## CAR 18:3;OH

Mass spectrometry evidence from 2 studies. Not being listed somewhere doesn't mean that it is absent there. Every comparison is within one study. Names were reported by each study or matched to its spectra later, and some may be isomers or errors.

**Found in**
- liver (Mus musculus)  2 studies
- cerebral cortex (Mus musculus)  1 study
- skeletal muscle (Mus musculus)  1 study

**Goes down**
- aged (112 weeks) vs young (8 weeks) [cerebral cortex of male C57BL/6J mice]: 1.7× (n=5)